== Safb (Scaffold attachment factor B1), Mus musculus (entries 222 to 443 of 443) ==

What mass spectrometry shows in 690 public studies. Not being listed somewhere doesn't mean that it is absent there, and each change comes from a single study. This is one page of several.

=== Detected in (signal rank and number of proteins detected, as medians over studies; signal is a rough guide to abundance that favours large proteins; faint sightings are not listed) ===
back skin	no. 1500 of 3600 (1 study)
C2C12 cells	no. 2000 of 6100 (2 studies, 1500 to 2500)
colon absorptive progenitor cells	no. 1000 of 1600 (1 study)
abscess interface (Mus musculus with Staphylococcus aureus)	no. 1200 of 2200 (1 study)
late 2-cell embryo	no. 1900 of 5200 (2 studies, 1600 to 2100)
bone marrow-derived dendritic cells	no. 1400 of 2900 (2 studies, 1300 to 1500)
MII oocytes	no. 1900 of 5200 (2 studies, 1700 to 2100)
glomerulus	no. 1700 of 4200 (5 studies, 1300 to 2700)
lens	no. 1400 of 3100 (2 studies, 1300 to 1600)
thoracic aorta	no. 2300 of 7900 (1 study)
heart	no. 1700 of 4200 (22 studies, middle half 1100 to 2200)
tibialis anterior muscle	no. 1500 of 3000 (1 study)
striatum	no. 2000 of 5700 (7 studies, 650 to 3100)
bone marrow-derived dendritic cells (Mus musculus with Murine coronavirus)	no. 1400 of 2600 (1 study)
visceral adipose tissue	no. 2200 of 6300 (2 studies, 1400 to 2900)
liver	no. 2000 of 5300 (62 studies, middle half 1500 to 2400)
submandibular gland	no. 1700 of 3900 (1 study)
colon	no. 2200 of 6100 (6 studies, 1500 to 2400)
late 1-cell embryo	no. 2000 of 5200 (2 studies, 1600 to 2400)
kidney abscess (Mus musculus with Staphylococcus aureus)	no. 1300 of 2100 (1 study)
adipose tissue	no. 2300 of 6500 (1 study)
brainstem	no. 2000 of 5000 (2 studies, 1600 to 2400)
astrocytes	no. 2300 of 6800 (2 studies, 1800 to 2900)
calvaria	no. 1900 of 4600 (1 study)
oocytes	no. 1700 of 3700 (3 studies, 540 to 2200)
pancreas	no. 2500 of 7400 (2 studies, 2400 to 2600)
preosteoclasts	no. 2200 of 5600 (1 study)
forepaw	no. 1700 of 3500 (1 study)
muscle-tendon junction	no. 1700 of 3400 (1 study)
blood myeloid cells	no. 2300 of 6000 (1 study)
pericytes	no. 2100 of 5000 (1 study)
RIL-175 cells	no. 1300 of 1900 (1 study)
motor cortex	no. 1400 of 2100 (1 study)
kidney tubules	no. 2300 of 6100 (2 studies)
aorta	no. 2000 of 4600 (2 studies, 1800 to 2300)
jejunum	no. 2200 of 5400 (3 studies, 2200 to 3300)
tenocytes	no. 2400 of 6200 (1 study)
immortalized macrophages	no. 1800 of 3400 (2 studies, 1200 to 2400)
cardiomyocytes	no. 2300 of 5800 (2 studies, 2100 to 2500)
subcutaneous adipose tissue	no. 2400 of 6200 (2 studies, 1800 to 3100)
cortex	no. 1800 of 3400 (2 studies, 1700 to 1900)
circle of Willis	no. 2000 of 4000 (1 study)
skeletal muscle	no. 1900 of 3800 (7 studies, 1200 to 3400)
Hepa 1-6 cells	no. 2500 of 6100 (2 studies, 2100 to 2800)
small intestine	no. 2500 of 6000 (2 studies, 520 to 4400)
nucleus pulposus	no. 2100 of 4300 (1 study)
alveolar macrophages	no. 2100 of 4000 (1 study)
Purkinje cells	no. 1700 of 2600 (1 study)
cultured microglia	no. 2800 of 7000 (1 study)
spinal cord	no. 1900 of 3400 (4 studies, 1700 to 2400)
prostate	no. 1900 of 3100 (2 studies, 1800 to 1900)
oocytes and preimplantation embryos	no. 1700 of 2600 (1 study)
C2C12 myotubes	no. 2100 of 3800 (3 studies, 1400 to 2300)
soleus muscle	no. 2400 of 4900 (4 studies, 2100 to 3100)
dentate gyrus	no. 2100 of 3800 (2 studies, 1500 to 2800)
left ventricle	no. 2400 of 4800 (5 studies, 1500 to 2800)
epididymal white adipose tissue	no. 2400 of 4800 (3 studies, 1800 to 2500)
gonadal white adipocytes	no. 3100 of 7600 (1 study)
gonadal adipose tissue	no. 2900 of 6400 (1 study)
brown adipose tissue	no. 2400 of 4700 (5 studies, 1300 to 2700)
nucleus accumbens	no. 2200 of 3600 (2 studies, 1200 to 3100)
quadriceps muscle	no. 2500 of 4700 (2 studies, 2200 to 2800)
corpus callosum	no. 2700 of 5100 (2 studies, 2300 to 3000)
right ventricle	no. 2600 of 4900 (3 studies, 1500 to 2800)
Hoxb8-derived macrophages	no. 2500 of 4300 (1 study)
subcutaneous white adipose tissue	no. 3000 of 5900 (2 studies, 2500 to 3500)
granulosa cells	no. 2200 of 3200 (1 study)
cultured hippocampal neurons	no. 3000 of 4400 (1 study)
colon (Mus musculus with Citrobacter rodentium)	no. 3100 of 4700 (1 study)
peritoneal macrophages	no. 3700 of 6800 (1 study)
midbrain	no. 3300 of 5100 (1 study)
splenic red pulp macrophages	no. 4000 of 6400 (1 study)
mammary xenograft tumor (Homo sapiens with Mus musculus)	no. 5300 of 8100 (1 study)

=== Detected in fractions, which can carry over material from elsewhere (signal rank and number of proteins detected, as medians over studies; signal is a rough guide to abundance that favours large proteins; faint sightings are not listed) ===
pachytene/diplotene/diakinesis spermatocytes, chromatin	no. 70 of 2000 (1 study)
brain, nucleus	no. 66 of 1600 (2 studies, 38 to 93)
embryonic fibroblasts, chromatin gradient fraction 2	no. 77 of 1900 (1 study)
pluripotent stem cells, chromatin	no. 130 of 5600 (1 study)
liver, pericentric heterochromatin	no. 100 of 2100 (1 study)
brain, pericentric heterochromatin	no. 130 of 2800 (1 study)
liver, nucleus	no. 130 of 2800 (1 study)
bone marrow-derived dendritic cells, phagosomes	no. 130 of 2300 (1 study)
leptotene/zygotene spermatocytes, chromatin	no. 130 of 1700 (1 study)
embryonic stem cells, chromatin	no. 220 of 3400 (6 studies, 85 to 380)
iKras PDAC cells, RNA-bound proteins (OOPS interface)	no. 190 of 2200 (1 study)
early differentiated embryonic stem cells, chromatin	no. 260 of 4200 (1 study)
forebrain excitatory neurons, nucleus	no. 190 of 2100 (1 study)
embryonic stem cells, nucleus	no. 310 of 4200 (3 studies, 62 to 460)
embryonic stem cells, nuclear extract	no. 290 of 3200 (2 studies, 180 to 410)
retina, membranes	no. 410 of 4200 (1 study)
epiblast stem cells, chromatin	no. 430 of 4000 (1 study)
C2C12 cells, nucleus	no. 620 of 5800 (1 study)
retina outer nuclear layer, outer nuclear layer	no. 470 of 3200 (1 study)
MH-S cells, extracellular vesicles	no. 650 of 4300 (1 study)
spinal cord, insoluble fraction	no. 630 of 3800 (1 study)
cerebral cortex, synaptoneurosomes	no. 1000 of 8600 (1 study)
Engelbreth-Holm-Swarm sarcoma, extracellular matrix	no. 460 of 1600 (1 study)
induced regulatory T cells, cell surface	no. 560 of 2400 (1 study)
mesothelial cells, membranes	no. 880 of 6000 (1 study)
J774 macrophages, light membranes	no. 670 of 3100 (1 study)
dental epithelium, nucleus	no. 550 of 2000 (1 study)
bone marrow neutrophils, neutrophil extracellular traps	no. 910 of 4600 (1 study)
liver, nuclear extract	no. 1100 of 6500 (1 study)
iKras PDAC cells, OOPS organic phase	no. 720 of 2600 (1 study)
embryonic stem cells, cytosol	no. 830 of 3300 (1 study)
kidney, nuclear extract	no. 1300 of 7200 (1 study)
small intestinal epithelial cells, membranes	no. 1200 of 6400 (1 study)
brain microvessels, microvascular fragments	no. 1500 of 9100 (1 study)
cancer-associated fibroblasts, culture medium	no. 920 of 3400 (1 study)
hepatic stellate cells, membranes	no. 1000 of 3900 (1 study)
stem cells, chromatin	no. 1200 of 4600 (1 study)
heart, membranes	no. 1300 of 4900 (1 study)
liver, post-nuclear supernatant	no. 1100 of 3800 (1 study)
bone marrow neutrophils, neutrophil extracellular traps (Mus musculus with SFTS virus)	no. 1300 of 4200 (1 study)
bone marrow, membranes	no. 1800 of 8500 (1 study)
gonadal white adipocytes, culture medium	no. 1700 of 6900 (1 study)
lung, nuclear extract	no. 1900 of 7400 (1 study)
cerebral cortex, cytosol	no. 2100 of 8200 (1 study)

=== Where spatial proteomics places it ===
nucleus, non-chromatin	E14TG2a cells

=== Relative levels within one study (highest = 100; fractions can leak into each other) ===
glomerular endothelial cells 100, mesangial cells 74, podocytes 46
spleen 100, thymus 60, lung 14
blastocyst 100, morula 74, 8-cell embryo 71, 4-cell embryo 47, down to late 1-cell embryo 41
microglia 100, BV-2 cells 24, cultured microglia 17
small intestine 100, kidney 31, brain 30, large intestine 27, down to liver 12
paw skin 100, dorsal root ganglion 56, sciatic nerve 45, dorsal spinal cord 31
fractions of neural stem cells: nucleus 100, whole 18, cytosol 8
cerebellum 100, olfactory bulb 80, hippocampus 55, frontal cortex 52, down to striatum 45
fractions of 4T1 cells: large extracellular vesicles 100, 2800 g pellet 76, small extracellular vesicles 72, blebbisomes 21

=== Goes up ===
8-cell embryo vs 4-cell embryo, in mouse oocytes and preimplantation embryos: 1.5× (n=3)
trametinib plus nintedanib (3 days) vs untreated, in secreted proteins in concentrated culture supernatant of mouse 9091 pancreatic cancer cells: 2.6× (n=3)
blastocyst vs full-grown oocyte, in blastocysts from C57BL/6J female x PWK/PhJ male mice, cultured in vitro from 8-cell embryos vs full-grown oocytes of C57BL/6J female mice: 2.8× (n=2)
Zbed6 knockout vs wild type, in C2C12 mouse myoblast cells: 1.6×
Acly shRNA knockdown vs control, in mouse C3H10T1/2 cells: 1.6× (n=3)
DSS colitis day 80 vs healthy, in decellularized extracellular matrix of colon from mice: 4.8× (n=5)
wild-type C. rodentium-attached cells (6 dpi) vs uninfected, in EpCAM+ colonic epithelial cells sorted from distal colon of C57BL/6 mice: 1.7× (n=3)
CRM12 C. rodentium-attached cells (6 dpi) vs uninfected, in EpCAM+ colonic epithelial cells sorted from distal colon of C57BL/6 mice: 1.6× (n=3)
CYLD-deficient vs wild-type, day 4 of reprogramming, in mouse embryonic fibroblasts and early iPSC colonies during reprogramming with Yamanaka factors: 1.5× (n=3)
wild-type Citrobacter rodentium infection vs uninfected, in intestinal epithelial cells isolated from the colon of mice: 1.7× (n=2)
unilateral ureteral obstruction vs sham operation, in kidney of adult mice: 5.1× (n=5)
Apc/Smad4 intestinal cancer cachexia vs wild-type littermates, males, in liver of C57BL/6N-background mice: 1.4× (n=2)
SEKI melanoma xenograft cachexia vs tumour-free controls, males, in liver of BALB/c nude mice: 1.3× (n=2)
osmotic stress (sucrose 450 mosm/L, 24 h) vs control medium, both mock transfected, in mouse embryonic fibroblast (MEF) cells: 1.9× (n=5)
osmotic stress (sucrose 450 mosm/L, 24 h) vs control medium, both Bpgm knockdown, in mouse embryonic fibroblast (MEF) cells: 1.9× (n=5)

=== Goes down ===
low-quality vs standard-quality feeder layer, medium at 16 h, in conditioned medium of lethally irradiated mouse 3T3-J2 fibroblast feeder cells: quantified only in SQ 16 h (n=3)
CD3/CD28 stimulation for 48 h vs not stimulated, Foxk1 knockout, in CD8+ T cells from wild-type mice: 1.5× (n=4)
heterozygous Chchd10 mutant knock-in vs wild type, in heart tissue of mice: 1.3× (n=4)
day 4 neutrophils vs day 0 progenitors, control cells, in neutrophils differentiated from mouse Hoxb8 cells for 4 days vs mouse Hoxb8 cell-derived progenitors, before differentiation: 1.6× (n=3)
high-fat diet-induced obesity vs chow-fed control, in inguinal white adipose tissue of adult male C57BL/6J mice: 1.7× (n=5)
differentiated enterocyte-like state (Wnt inhibition with IWP-2) vs crypt-like state (Wnt stimulation with CHIR99021), in mini-gut organoids grown from mouse Lgr5+ intestinal stem cells in Matrigel: 1.6× (n=3)
differentiated (Wnt inhibition, IWP-2) vs crypt-like (Wnt stimulation, CHIR99021), in mini-gut organoids grown in Matrigel from mouse Lgr5+ intestinal stem cells: 1.6× (n=3)
4 weeks vs 1 week of age, in kidney of C57BL/6J mice: 2× (n=10)
ethanol vs untreated, in wild-type cells, in mouse kidney medullary (KM) cells: 1.8× (n=3)
ethanol vs untreated, in Bbs4 knockout cells, in mouse kidney medullary (KM) cells: 1.7× (n=3)
postnatal day 5 vs day 2, in oocytes isolated from mouse ovaries: 1.6× (n=6)
postnatal day 15 vs day 10, in oocytes isolated from mouse ovaries: 1.7× (n=6)
beta-cell Vps41 knockout vs floxed control, in pancreatic islets of female mice: 1.6× (n=3)

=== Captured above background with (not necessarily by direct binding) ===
SMNDC1 pull-down vs control pull-down, in alpha-TC1.6 mouse pancreatic alpha cells: quantified only in SMNDC1 IP (n=2)
anti-EZH2 pull-down vs IgG control, in immunoprecipitates from the cytoplasmic fraction of mouse B16 melanoma cells: quantified only in EZH2 IP (n=3)
SMNDC1 pull-down vs control pull-down, in beta-TC3 mouse pancreatic beta cells: quantified only in SMNDC1 IP (n=2)
UV cross-linked vs non-cross-linked, wild type, in RNA-bound peptides from brain cells of 12-week-old wild-type and R6/2 Huntington's disease model mice: 49× (n=5)
UV cross-linked vs non-cross-linked, R6/2 model, in RNA-bound peptides from brain cells of 12-week-old wild-type and R6/2 Huntington's disease model mice: 25× (n=5)
MECP2 BioID pull-down vs luciferase BioID control, in BioID streptavidin pull-downs from cultured mouse cortical neurons: 2.8× (n=3)
anti-GR pull-down vs IgG pull-down, in wild-type cells, in anti-GR ChIP pull-downs from mouse embryonic fibroblasts: quantified only in wild-type GR (n=3)
EdU pulse-chase (2 h) vs DMSO control with 2 h chase, in streptavidin pull-downs of EdU-labelled DNA-bound proteins from murine polyomavirus-infected C57 mouse embryonic fibroblasts: 6.4× (n=5)
TurboID pull-down vs general negative control, in TurboID streptavidin pull-downs from mouse embryonic fibroblast cells: 2.8× (n=5)
KLF5 antibody pull-down vs IgG control, in anti-KLF5 and control IgG immunoprecipitations from mouse E14 embryonic stem cells: 10× (n=3)
GR ChIP vs IgG ChIP, low-fat diet, in anti-GR chromatin pull-downs from liver of mice on a low-fat diet vs anti-IgG chromatin pull-downs from liver of mice on a low-fat diet: quantified only in LF GR (n=3)
TRF2 ChIP vs IgG ChIP, in ChIP pull-downs of crosslinked chromatin from mouse liver: 2.4× (n=4)
UV-crosslinked vs non-crosslinked oligo-dT pull-down, hypoxia, in oligo-dT pull-downs of mRNA-bound proteins from mouse mIMCD-3 cells: quantified only in hypoxia crosslinked (n=3)
wild-type SFPQ pull-down vs empty vector, in co-immunoprecipitations from mouse N2A cells expressing HA-tagged human SFPQ variants or empty vector: 5.6× (n=4)
altSFPQ pull-down vs empty vector, in co-immunoprecipitations from mouse N2A cells expressing HA-tagged human SFPQ variants or empty vector: 4.1× (n=4)
NLS-truncated SFPQ pull-down vs empty vector, in co-immunoprecipitations from mouse N2A cells expressing HA-tagged human SFPQ variants or empty vector: 3.5× (n=4)
wild-type SFPQ pull-down vs empty vector, both under oxidative stress, in co-immunoprecipitations from mouse N2A cells expressing HA-tagged human SFPQ variants or empty vector: 2.6× (n=4)
altSFPQ pull-down vs empty vector, both under oxidative stress, in co-immunoprecipitations from mouse N2A cells expressing HA-tagged human SFPQ variants or empty vector: 2.3× (n=4)
MCM2-TurboID pull-down vs control, in streptavidin pull-downs of biotinylated proteins from S-phase synchronized mouse NIH3T3 cells: 5.4× (n=2)
POLE3-TurboID pull-down vs control, in streptavidin pull-downs of biotinylated proteins from S-phase synchronized mouse NIH3T3 cells: 7.9× (n=2)
POLE4-TurboID pull-down vs control, in streptavidin pull-downs of biotinylated proteins from S-phase synchronized mouse NIH3T3 cells: 3.1× (n=2)

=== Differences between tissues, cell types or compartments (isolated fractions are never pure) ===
brain capillary fraction vs whole brain lysate, in Mus musculus: 1.8× higher (n=4)
isolated brain endothelial cells vs full brain tissue, in Mus musculus: 2.2× higher (n=4)
cerebellum vs frontal cortex, in Mus musculus: 1.6× higher (n=8)
dentate gyrus granule cells vs CA pyramidal cells, in Mus musculus: 2× higher (n=2)
dorsal spinal cord vs dorsal root ganglia, in Mus musculus: 1.8× lower (n=6)
RFP-positive vs reporter-negative cells, in FACS-sorted cells from mouse embryonic stem cell-derived gastruloids: 1.6× lower (n=3)
crypt region (Paneth cell-enriched) vs smooth muscle, in laser-capture microdissected regions of mouse small intestine: 2× higher (n=3)
kidney vs brain, in Mus musculus: 1.5× lower (n=2)
left atrium vs left ventricle, in heart tissue of mice: 1.7× higher (n=3)
Lgr5-high cells vs Lgr5-low cells, in Mus musculus: 1.9× higher (n=12)
liver vs brain, in Mus musculus: 1.4× lower (n=2)
lung vs liver, ZT7, in Mus musculus nuclear extract: 2.3× lower (n=3)
nucleus vs whole cell input, in mouse neural stem cells: 5.6× higher (n=4)
nucleus vs cytosol, in mouse neural stem cells: 12× higher (n=4)
podocytes vs endothelial cells, in Mus musculus: 2.2× lower (n=5)
outer nuclear layer vs photoreceptor segments, in control mice, in Mus musculus: 8.8× higher (n=6)
right atrium vs right ventricle, in heart tissue of mice: 1.7× higher (n=3)
TIS vs parental cell lysate, in Mus musculus T-cell blasts: 5.3× lower (n=3)
exosomes vs parental cell lysate, in Mus musculus T-cell blasts: 21× lower (n=3)
TIS vs parental cell lysate, in Mus musculus T-cell blasts: 21× lower (n=3)
exosomes vs parental cell lysate, in Mus musculus T-cell blasts: 3.9× lower (n=3)
thymus vs spleen, in Mus musculus: 1.9× lower (n=3)

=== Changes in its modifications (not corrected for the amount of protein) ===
S227 phosphorylation (D3YXK2): EPO vs untreated, wild-type JAK2, in mouse Ba/F3 pro-B cells expressing JAK2: 2.7× higher (n=4)
S227 phosphorylation (D3YXK2): ruxolitinib and EPO vs EPO alone, wild-type JAK2, in mouse Ba/F3 pro-B cells expressing JAK2: 3.4× lower (n=4)
S235 phosphorylation (D3YXK2): dexamethasone vs untreated, both unstimulated, in mouse 3T3-L1 adipocytes differentiated in culture: 1.5× higher (n=4)
S235 phosphorylation (D3YXK2): 450 mOsm/l medium vs 350 mOsm/l control, both at 37 °C, in quiescent primary lung fibroblasts from mice, grown to confluence in culture: 1.6× higher (n=2)
S24 phosphorylation (D3YXK2): dexamethasone vs untreated, both insulin-stimulated, in mouse 3T3-L1 adipocytes differentiated in culture: 2.6× higher (n=4)
S24 phosphorylation (D3YXK2): dexamethasone vs untreated, both unstimulated, in mouse 3T3-L1 adipocytes differentiated in culture: 2.1× higher (n=4)
S24 phosphorylation (D3YXK2): JAK2 V617F vs wild-type JAK2, both untreated, in mouse Ba/F3 pro-B cells expressing JAK2: 2.1× lower (n=4)
S24 phosphorylation (D3YXK2): EPO vs untreated, wild-type JAK2, in mouse Ba/F3 pro-B cells expressing JAK2: 2× lower (n=4)
S354 phosphorylation (D3YXK2): ruxolitinib and EPO vs EPO alone, wild-type JAK2, in mouse Ba/F3 pro-B cells expressing JAK2: 2.4× higher (n=4)
S372 phosphorylation (D3YXK2): MEK inhibitor vs DMSO, in mouse Ba/F3 pro-B cells expressing JAK2 V617F: quantified only in DMSO (n=4)
S405 phosphorylation (D3YXK2): pilocarpine-induced status epilepticus vs mock treatment, both 4 h after, diazepam given to both, in hippocampus of adult male C57BL/6N mice: 1.7× higher (n=4)
S55 phosphorylation (D3YXK2): high KCl (56 mM, 5 min) vs low KCl (5.6 mM, 5 min), in cultured hippocampal neurons from mouse embryos (DIV21): 1.6× higher (n=4)
S616+S618 phosphorylation (D3YXK2): TrkC D240A;D242A knock-in vs wild type, in cortex of 4-6 week-old mice: 1.4× higher (n=4)
S623 phosphorylation (D3YXK2): dexamethasone vs untreated, both insulin-stimulated, in mouse 3T3-L1 adipocytes differentiated in culture: 2.2× higher (n=4)
S623 phosphorylation (D3YXK2): dexamethasone vs untreated, both unstimulated, in mouse 3T3-L1 adipocytes differentiated in culture: 2.1× higher (n=4)
S623 phosphorylation (D3YXK2): JAK2 V617F vs wild-type JAK2, both untreated, in mouse Ba/F3 pro-B cells expressing JAK2: 1.8× lower (n=4)
S623 phosphorylation (D3YXK2): HBSS starvation (1 h) vs fed DMEM, in ULK1-re-expressing cells, in ULK1/ULK2 double knockout mouse embryonic fibroblasts: 1.6× lower (n=5)
S626 phosphorylation (D3YXK2): dexamethasone vs untreated, both insulin-stimulated, in mouse 3T3-L1 adipocytes differentiated in culture: 1.5× higher (n=4)
S626 phosphorylation (D3YXK2): dexamethasone vs untreated, both unstimulated, in mouse 3T3-L1 adipocytes differentiated in culture: 1.6× higher (n=4)
S626 phosphorylation (D3YXK2): ruxolitinib and EPO vs EPO alone, wild-type JAK2, in mouse Ba/F3 pro-B cells expressing JAK2: 1.6× higher (n=4)
S626 phosphorylation (D3YXK2): 72 h of epiblast-like cell induction vs untreated, in mouse embryonic stem cells (E14TG2a) differentiated towards epiblast-like cells: 2.6× lower (n=4)
S626 phosphorylation (D3YXK2): Fgfr2 lacking exon 18 fused to Bicc1 vs full-length Fgfr2 fused to Bicc1, in mouse NMuMG mammary epithelial cells stably expressing the indicated construct: 1.5× higher (n=3)
T224 phosphorylation (D3YXK2): ruxolitinib and EPO vs EPO alone, wild-type JAK2, in mouse Ba/F3 pro-B cells expressing JAK2: 8.5× lower (n=4)
T28 phosphorylation (D3YXK2): antimycin A vs untreated, both insulin-stimulated, in mouse 3T3-L1 adipocytes differentiated in culture: 5× lower (n=4)